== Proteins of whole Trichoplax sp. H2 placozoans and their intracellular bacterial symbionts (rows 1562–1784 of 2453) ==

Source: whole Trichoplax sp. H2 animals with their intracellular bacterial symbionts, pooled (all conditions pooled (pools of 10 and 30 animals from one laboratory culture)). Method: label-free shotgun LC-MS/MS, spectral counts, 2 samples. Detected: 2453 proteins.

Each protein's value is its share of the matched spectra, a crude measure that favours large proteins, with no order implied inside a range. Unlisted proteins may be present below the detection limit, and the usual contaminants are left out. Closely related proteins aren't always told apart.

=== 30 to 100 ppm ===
• TRIADDRAFT_17427 Rhodanese domain-containing protein [B3S5G9]
• TRIADDRAFT_18352 Photolyase/cryptochrome alpha/beta domain-containing protein [B3RK18]
• TRIADDRAFT_18356 AAA+ ATPase domain-containing protein [B3RI91]
• TRIADDRAFT_18436 Aminomethyltransferase [B3RL84]
• TRIADDRAFT_18962 Mitochondrial import inner membrane translocase subunit [B3RJD4]
• TRIADDRAFT_19158 AAA+ ATPase domain-containing protein [B3RM51]
• TRIADDRAFT_19292 Methylthioribose-1-phosphate isomerase [B3RLE6]
• TRIADDRAFT_19890 Protein MON2 homolog [B3RIM7]
• TRIADDRAFT_19981 tRNA (cytosine(34)-C(5))-methyltransferase [B3RJG2]
• TRIADDRAFT_19984 uracil phosphoribosyltransferase [B3RI24]
• TRIADDRAFT_20353 Cilia- and flagella-associated protein 45 [B3RIK3]
• TRIADDRAFT_20563 ABC transporter domain-containing protein [B3RNB5]
• TRIADDRAFT_20668 Probable cytosolic iron-sulfur protein assembly protein CIAO1 homolog [B3RNR8]
• TRIADDRAFT_20768 U4/U6 small nuclear ribonucleoprotein Prp31 [B3RML9]
• TRIADDRAFT_20832 Aminoacyl-transfer RNA synthetases class-II family profile domain-containing protein [B3RP59]
• TRIADDRAFT_20860 Protein-serine/threonine kinase [B3RPM0]
• TRIADDRAFT_20906 Uncharacterized protein [B3RNZ7]
• TRIADDRAFT_20939 hydroxyacylglutathione hydrolase [B3RPZ7]
• TRIADDRAFT_20976 Aminotransferase class I/classII large domain-containing protein [B3RNG4]
• TRIADDRAFT_21026 mitogen-activated protein kinase kinase [B3RMU0]
• TRIADDRAFT_21102 Aldehyde dehydrogenase domain-containing protein [B3RP30]
• TRIADDRAFT_21237 MHD domain-containing protein [B3RNL1]
• TRIADDRAFT_21641 long-chain-fatty-acid--CoA ligase [B3RNU9]
• TRIADDRAFT_21860 Choline/carnitine acyltransferase domain-containing protein [B3RPC2]
• TRIADDRAFT_22099 Cytoplasmic dynein 2 heavy chain 1 [B3RS55]
• TRIADDRAFT_22364 GST N-terminal domain-containing protein [B3RSZ6]
• TRIADDRAFT_22495 Ketimine reductase mu-crystallin [B3RRE4]
• TRIADDRAFT_22538 Sulfite oxidase [B3RRA2]
• TRIADDRAFT_22592 isopentenyl-diphosphate Delta-isomerase [B3RQV5]
• TRIADDRAFT_22954 Thioredoxin domain-containing protein [B3RRV0]
• TRIADDRAFT_23019 Enoyl reductase (ER) domain-containing protein [B3RR52]
• TRIADDRAFT_23045 Phospholipid-transporting ATPase [B3RSC3]
• TRIADDRAFT_23081 Retinol dehydrogenase 8 [B3RRH8]
• TRIADDRAFT_23262 MI domain-containing protein [B3RS05]
• TRIADDRAFT_23425 15-hydroxyprostaglandin dehydrogenase [B3RVY4]
• TRIADDRAFT_2382 beta-N-acetylhexosaminidase [B3RUQ5]
• TRIADDRAFT_23895 Proteasome subunit beta [B3RTI1]
• TRIADDRAFT_24021 Vesicle tethering protein Uso1/P115-like head domain-containing protein [B3RTW8]
• TRIADDRAFT_24132 DNA-directed RNA polymerase II subunit RPB3 [B3RV95]
• TRIADDRAFT_24138 Protein SEC13 homolog [B3RUX0]
• TRIADDRAFT_24456 Uncharacterized protein [B3RVY3]
• TRIADDRAFT_24631 L-threonine 3-dehydrogenase, mitochondrial [B3RV82]
• TRIADDRAFT_24634 Cytochrome P450 [B3RU59]
• TRIADDRAFT_25051 Bardet-Biedl syndrome 7 protein homolog [B3RXC9]
• TRIADDRAFT_25073 Uncharacterized protein [B3RWW6]
• TRIADDRAFT_25185 Uncharacterized protein [B3RWR5]
• TRIADDRAFT_25440 Deoxyribonuclease [B3RWZ1]
• TRIADDRAFT_25488 Succinate--CoA ligase [B3RWF5]
• TRIADDRAFT_25536 Uncharacterized protein [B3RXS1]
• TRIADDRAFT_25541 Dynein axonemal heavy chain 12 [B3RXX9]
• TRIADDRAFT_25606 Matrin-type domain-containing protein [B3RXQ8]
• TRIADDRAFT_25670 2Fe-2S ferredoxin-type domain-containing protein [B3RYB5]
• TRIADDRAFT_25705 Enoyl reductase (ER) domain-containing protein [B3RYP2]
• TRIADDRAFT_25864 PUA domain-containing protein [B3RWP3]
• TRIADDRAFT_26014 Pleiotropic regulator 1 [B3RXB7]
• TRIADDRAFT_26086 Phosphoglucomutase-2 [B3RXI5]
• TRIADDRAFT_26300 Mitochondrial import inner membrane translocase subunit TIM50 [B3S0K7]
• TRIADDRAFT_26553 xanthine dehydrogenase [B3S0Q8]
• TRIADDRAFT_27270 Peptidyl-prolyl cis-trans isomerase [B3RZX1]
• TRIADDRAFT_27324 Dynamin-like GTPase OPA1, mitochondrial [B3RZ80]
• TRIADDRAFT_27419 Uncharacterized protein [B3S1B7]
• TRIADDRAFT_27926 Glycine cleavage system P protein [B3S119]
• TRIADDRAFT_28044 ER membrane protein complex subunit 2 [B3S1Y5]
• TRIADDRAFT_28057 L-serine ammonia-lyase [B3S1X5]
• TRIADDRAFT_28167 Xaa-Pro aminopeptidase 1 [B3S3B3]
• TRIADDRAFT_28404 Insulin-degrading enzyme [B3S2Y5]
• TRIADDRAFT_28445 C2 domain-containing protein [B3S2V0]
• TRIADDRAFT_28666 SSD domain-containing protein [B3S409]
• TRIADDRAFT_28798 PUM-HD domain-containing protein [B3S465]
• TRIADDRAFT_28926 Myotubularin phosphatase domain-containing protein [B3S431]
• TRIADDRAFT_29177 Multifunctional protein CAD [B3S4V3]
• TRIADDRAFT_29364 PX domain-containing protein [B3S4Z3]
• TRIADDRAFT_29458 FYVE-type domain-containing protein [B3S5Y0]
• TRIADDRAFT_29956 Protein transport protein Sec24B [B3S654]
• TRIADDRAFT_30199 DNA topoisomerase I [B3S6N7]
• TRIADDRAFT_30232 5-oxoprolinase [B3S6Q0]
• TRIADDRAFT_30331 Coiled-coil domain-containing protein 22 homolog [B3S6Z6]
• TRIADDRAFT_30657 RRM domain-containing protein [B3S7G2]
• TRIADDRAFT_30723 Complex 1 LYR protein domain-containing protein [B3S7F9]
• TRIADDRAFT_30823 Galactose-1-phosphate uridylyltransferase [B3S7Z6]
• TRIADDRAFT_30852 K Homology domain-containing protein [B3S810]
• TRIADDRAFT_31010 DNA replication licensing factor MCM6 [B3S8M6]
• TRIADDRAFT_31058 Alkylglycerone-phosphate synthase [B3S8N9]
• TRIADDRAFT_31114 Methionine--tRNA ligase, cytoplasmic [B3S8S1]
• TRIADDRAFT_31139 Gelsolin-like domain-containing protein [B3S8E5]
• TRIADDRAFT_31316 Isopropylmalate dehydrogenase-like domain-containing protein [B3S973]
• TRIADDRAFT_32203 glutamate carboxypeptidase II [B3SAH3]
• TRIADDRAFT_32291 Uncharacterized protein [B3SAD1]
• TRIADDRAFT_32548 Importin N-terminal domain-containing protein [B3SB56]
• TRIADDRAFT_32597 oxaloacetate tautomerase [B3SB69]
• TRIADDRAFT_32674 WD repeat-containing protein 19 [B3SBC2]
• TRIADDRAFT_33067 Tubby-like protein [B3SBY7]
• TRIADDRAFT_33302 Uncharacterized protein [B3SCJ5]
• TRIADDRAFT_33726 Magnesium transporter protein 1 [B3SD56]
• TRIADDRAFT_34083 Mitochondrial Rho GTPase [B3SDQ1]
• TRIADDRAFT_35934 Ubiquitin-fold modifier-conjugating enzyme 1 [B3RTL9]
• TRIADDRAFT_36024 Dynein light chain Tctex-type 1 [B3RYC2]
• TRIADDRAFT_36421 Oligosaccharyltransferase complex subunit [B3S635]
• TRIADDRAFT_37351 Uncharacterized protein [B3RRP3]
• TRIADDRAFT_38259 Lon protease homolog, mitochondrial [B3S7Y4]
• TRIADDRAFT_38529 Gamma-butyrobetaine dioxygenase [B3SDF1]
• TRIADDRAFT_49680 Sulfide:quinone oxidoreductase, mitochondrial [B3RLI1]
• TRIADDRAFT_50029 Charged multivesicular body protein 2a [B3RS79]
• TRIADDRAFT_50037 ClpX-type ZB domain-containing protein [B3RSC2]
• TRIADDRAFT_50096 Transcriptional regulatory protein [B3RTD7]
• TRIADDRAFT_50124 Ferrochelatase [B3RU18]
• TRIADDRAFT_50361 Tryptophan--tRNA ligase, cytoplasmic [B3S0N1]
• TRIADDRAFT_50382 Eukaryotic translation initiation factor 5 [B3RYX9]
• TRIADDRAFT_50444 Cytochrome P450 [B3S1D7]
• TRIADDRAFT_50605 O-phosphoseryl-tRNA(Sec) selenium transferase [B3S364]
• TRIADDRAFT_50623 Delta(24)-sterol reductase [B3S3T6]
• TRIADDRAFT_50895 Nucleolar GTP-binding protein 1 [B3S8I7]
• TRIADDRAFT_50992 Ubiquitin carboxyl-terminal hydrolase [B3SA37]
• TRIADDRAFT_51014 Importin N-terminal domain-containing protein [B3SAB4]
• TRIADDRAFT_51106 RNA helicase [B3SBY3]
• TRIADDRAFT_51148 Fatty acid desaturase domain-containing protein [B3SCI4]
• TRIADDRAFT_51296 U2 snRNP-associated SURP motif-containing protein [B3RIF0]
• TRIADDRAFT_51833 TOG domain-containing protein [B3RL06]
• TRIADDRAFT_52048 EGF-like domain-containing protein [B3RLL8]
• TRIADDRAFT_52174 Tetraspanin [B3RLZ1]
• TRIADDRAFT_52359 Histone deacetylase interacting domain-containing protein [B3RI28]
• TRIADDRAFT_52382 dihydrofolate reductase [B3RI81]
• TRIADDRAFT_52515 Inositol-1-monophosphatase [B3RIZ8]
• TRIADDRAFT_52558 Maestro heat-like repeat-containing protein family member 1 [B3RJ38]
• TRIADDRAFT_52665 Multifunctional methyltransferase subunit TRM112-like protein [B3RJT0]
• TRIADDRAFT_52689 Coiled-coil domain-containing protein 62 [B3RJV3]
• TRIADDRAFT_52700 Spondin domain-containing protein [B3RJW4]
• TRIADDRAFT_52992 AAA+ ATPase domain-containing protein [B3RN07]
• TRIADDRAFT_53065 SH3 domain-containing protein [B3RN74]
• TRIADDRAFT_53271 Peptidyl-prolyl cis-trans isomerase [B3RNS6]
• TRIADDRAFT_53348 Prefoldin subunit 6 [B3RNZ6]
• TRIADDRAFT_53558 PX domain-containing protein [B3RPI8]
• TRIADDRAFT_53717 RRM domain-containing protein [B3RPZ0]
• TRIADDRAFT_53918 Signal transducer and activator of transcription [B3RME3]
• TRIADDRAFT_54015 Large ribosomal subunit protein mL44 [B3RQV8]
• TRIADDRAFT_5406 Laminin G domain-containing protein [B3S8J9]
• TRIADDRAFT_54062 Unconventional myosin-X [B3RR02]
• TRIADDRAFT_54362 Methylmalonyl-CoA epimerase, mitochondrial [B3RRT7]
• TRIADDRAFT_54404 Uncharacterized protein [B3RRX9]
• TRIADDRAFT_54514 Uncharacterized protein [B3RS91]
• TRIADDRAFT_54530 Cilia- and flagella-associated protein 161 [B3RSA7]
• TRIADDRAFT_54665 Calcineurin-like phosphoesterase domain-containing protein [B3RSN1]
• TRIADDRAFT_54719 PDZ domain-containing protein [B3RST2]
• TRIADDRAFT_55007 AVL9/DENND6 domain-containing protein [B3RQJ0]
• TRIADDRAFT_55049 Ribosome biogenesis protein WDR12 homolog [B3RQN1]
• TRIADDRAFT_55115 Uncharacterized protein [B3RU07]
• TRIADDRAFT_55741 H/ACA ribonucleoprotein complex subunit [B3RVQ8]
• TRIADDRAFT_55951 F-BAR domain-containing protein [B3RTJ9]
• TRIADDRAFT_56055 DSBA-like thioredoxin domain-containing protein [B3RTU9]
• TRIADDRAFT_56172 Sterol-4-alpha-carboxylate 3-dehydrogenase, decarboxylating [B3RXD7]
• TRIADDRAFT_56191 Uncharacterized protein [B3RXF6]
• TRIADDRAFT_56208 Cytochrome P450 [B3RXH2]
• TRIADDRAFT_56265 RNA-binding protein 26 [B3RXN0]
• TRIADDRAFT_56446 AB hydrolase-1 domain-containing protein [B3RY59]
• TRIADDRAFT_56476 Nuclear pore complex protein Nup98-Nup96 [B3RY89]
• TRIADDRAFT_56615 Homogentisate 1,2-dioxygenase [B3RYN1]
• TRIADDRAFT_56672 Thioredoxin domain-containing protein 9 [B3RW97]
• TRIADDRAFT_56724 RRM domain-containing protein [B3RWE9]
• TRIADDRAFT_56786 Interferon-related developmental regulator N-terminal domain-containing protein [B3RWK9]
• TRIADDRAFT_56947 Cytochrome P450 [B3RX03]
• TRIADDRAFT_57010 Calponin-homology (CH) domain-containing protein [B3RX63]
• TRIADDRAFT_57033 Sec1 family domain-containing protein 1 [B3S0F8]
• TRIADDRAFT_57239 UBX domain-containing protein [B3RYW5]
• TRIADDRAFT_57643 Spermidine synthase [B3S011]
• TRIADDRAFT_57929 UDP-glucose 4-epimerase [B3S253]
• TRIADDRAFT_58187 MICOS complex subunit [B3S140]
• TRIADDRAFT_58654 Superoxide dismutase copper/zinc binding domain-containing protein [B3S3A9]
• TRIADDRAFT_58710 Uncharacterized protein [B3S3G2]
• TRIADDRAFT_58741 N-acetyl-D-glucosamine kinase [B3S3J0]
• TRIADDRAFT_58829 EF-hand domain-containing protein [B3S3S5]
• TRIADDRAFT_58870 HEAT repeat-containing protein 1 [B3S3W5]
• TRIADDRAFT_58902 alpha-amylase [B3S3Z8]
• TRIADDRAFT_58987 AB hydrolase-1 domain-containing protein [B3S480]
• TRIADDRAFT_59043 Uncharacterized protein [B3S4D2]
• TRIADDRAFT_59152 Prefoldin subunit 1 [B3S4N6]
• TRIADDRAFT_59323 Spermatogenesis-associated protein 6 N-terminal domain-containing protein [B3S4S0]
• TRIADDRAFT_59397 Thioredoxin domain-containing protein 12 [B3S4Y8]
• TRIADDRAFT_59589 ubiquitinyl hydrolase 1 [B3S5E7]
• TRIADDRAFT_59735 Vacuolar protein sorting-associated protein 29 [B3S6A4]
• TRIADDRAFT_59776 ribonuclease P [B3S6E4]
• TRIADDRAFT_59815 Transmembrane protein 120 homolog [B3S6I3]
• TRIADDRAFT_59872 Uncharacterized protein [B3S6N8]
• TRIADDRAFT_60005 FH2 domain-containing protein [B3S718]
• TRIADDRAFT_60170 glutathione transferase [B3S7H8]
• TRIADDRAFT_60258 Uncharacterized protein [B3S7Q9]
• TRIADDRAFT_60324 Uncharacterized protein [B3S7W9]
• TRIADDRAFT_60337 FAD dependent oxidoreductase domain-containing protein [B3S7Y2]
• TRIADDRAFT_60386 NADH dehydrogenase [ubiquinone] 1 alpha subcomplex subunit 6 [B3S830]
• TRIADDRAFT_60424 Dynein axonemal heavy chain 7 [B3S865]
• TRIADDRAFT_60461 Uncharacterized protein [B3S898]
• TRIADDRAFT_60879 ABC transporter domain-containing protein [B3S9E7]
• TRIADDRAFT_60914 Uncharacterized protein [B3S9H9]
• TRIADDRAFT_61106 Carboxylic ester hydrolase [B3SA22]
• TRIADDRAFT_61162 Phosducin domain-containing protein [B3SA77]
• TRIADDRAFT_61221 PWI domain-containing protein [B3SAD4]
• TRIADDRAFT_61646 RanBD1 domain-containing protein [B3SBK3]
• TRIADDRAFT_62000 Uncharacterized protein [B3SCK0]
• TRIADDRAFT_62044 Vesicle transport v-SNARE N-terminal domain-containing protein [B3SCN9]
• TRIADDRAFT_62050 FYVE-type domain-containing protein [B3SCP5]
• TRIADDRAFT_62144 AIMP2 thioredoxin-like domain-containing protein [B3SCY8]
• TRIADDRAFT_6279 Casein kinase II subunit beta [B3RP36]
• TRIADDRAFT_63134 E2 ubiquitin-conjugating enzyme [B3S643]
• TRIADDRAFT_63309 Dipeptidyl peptidase 3 [B3S0Q5]
• TRIADDRAFT_63370 2-oxoisovalerate dehydrogenase subunit alpha [B3S5B4]
• TRIADDRAFT_63413 Serine protease K12H4.7 [B3S9X4]
• TRIADDRAFT_63472 Eukaryotic translation initiation factor 4 gamma 2 [B3RJN9]
• TRIADDRAFT_63497 Splicing factor 3A subunit 2 [B3RL45]
• TRIADDRAFT_63571 Uncharacterized protein [B3RJD6]
• TRIADDRAFT_63702 Uncharacterized protein [B3RMH3]
• TRIADDRAFT_63752 Peroxisomal membrane protein 11B [B3RS09]
• TRIADDRAFT_63838 Uncharacterized protein [B3RUY3]
• TRIADDRAFT_63883 Roadblock/LAMTOR2 domain-containing protein [B3RVU8]
• TRIADDRAFT_63914 Radial spoke head 1 homolog [B3RTM5]
• TRIADDRAFT_64021 Cellular tumor antigen p53 [B3RZS6]
• TRIADDRAFT_64063 NADH dehydrogenase [ubiquinone] 1 alpha subcomplex subunit 7 [B3S1S9]
• TRIADDRAFT_64154 Arsenite-resistance protein 2 homolog [B3S4B2]
• TRIADDRAFT_64155 FACT complex subunit SSRP1 [B3S4B9]
• TRIADDRAFT_64174 Uncharacterized protein [B3S578]
• TRIADDRAFT_64206 Saposin B-type domain-containing protein [B3S649]
• TRIADDRAFT_64282 FAD/NAD(P)-binding domain-containing protein [B3S8E6]
• TRIADDRAFT_64302 Transporter [B3S9D7]
• TRIADDRAFT_66403 Syntaxin [B3S2K7]
• TRIADDRAFT_8416 Small nuclear ribonucleoprotein Sm D3 [B3RYX6]